Natural killer cell receptor 2B4 (Cd244), Mus musculus

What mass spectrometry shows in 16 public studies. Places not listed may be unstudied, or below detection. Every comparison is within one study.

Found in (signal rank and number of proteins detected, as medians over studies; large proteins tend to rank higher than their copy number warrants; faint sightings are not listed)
• mast cells; #1200 of 6600 (1 study)
• natural killer cells; #1500 of 4600 (2 studies, 1100 to 2000)
• peritoneal macrophages; #3100 of 6800 (1 study)
• cytotoxic T cells; #3000 of 5500 (2 studies, 1900 to 4000)
• spinal cord macrophages; #4800 of 8400 (1 study)
• cultured microglia; #4500 of 7000 (1 study)

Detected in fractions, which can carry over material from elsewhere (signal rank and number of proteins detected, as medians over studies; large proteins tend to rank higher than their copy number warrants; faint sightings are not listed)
• M1 myeloid leukemia cells, cell surface; #130 of 800 (1 study)
• induced regulatory T cells, cell surface; #700 of 2400 (1 study)
• T-cell blasts, exosomes; #820 of 3100 (1 study)
• bone marrow, membranes; #2200 of 8500 (1 study)

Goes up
• Dot1l knockout vs wild type, in mouse CD8 T cells activated and expanded in culture for 8 days: 6.8x (n=4)
• SGC-0946 vs DMSO, in mouse CD8 T cells activated and expanded in culture for 8 days: 4.2x (n=4)
• IL-4 vs untreated, in cultured primary mouse mast cells: 1.6x (n=4)
• IgE and IL-4 vs untreated, in cultured primary mouse mast cells: 1.9x (n=4)
• IgE and IL-33 vs untreated, in cultured primary mouse mast cells: 1.5x (n=4)
• IL-4 and IL-33 vs untreated, in cultured primary mouse mast cells: 2x (n=4)
• IgE, IL-4 and IL-33 vs untreated, in cultured primary mouse mast cells: 1.6x (n=4)
• hypoxia vs normoxia, wild type, in murine T cells: 2.9x (n=4)

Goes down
• Compound 27 Elovl1 inhibitor (7 days) vs vehicle, in membrane fraction of bone marrow cells from INR leukemic mice co-cultured with bone marrow endothelial cells: 1.8x (n=3)
• Usp30 knockout vs wild type, IL-2 maintained, in in vitro activated cytotoxic T lymphocytes from mouse, maintained in IL-2: 1.8x (n=4)
• Usp30 knockout vs wild type, both restimulated with anti-CD3 for 4.5 h, in in vitro activated cytotoxic T lymphocytes from mouse, maintained in IL-2: 1.6x (n=4)

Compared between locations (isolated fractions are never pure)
• TIS vs parental cell lysate, in Mus musculus T-cell blasts: 9x higher (n=3)
• exosomes vs parental cell lysate, in Mus musculus T-cell blasts: 93x higher (n=3)
• TIS vs parental cell lysate, in Mus musculus T-cell blasts: 16x higher (n=3)
• exosomes vs parental cell lysate, in Mus musculus T-cell blasts: 7.3x higher (n=3)

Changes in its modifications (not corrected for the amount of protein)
• S287 phosphorylation (Q07763): 450 mOsm/l medium vs 350 mOsm/l control, both at 37 °C, in quiescent primary lung fibroblasts from mice, grown to confluence in culture: 1.6x lower (n=2)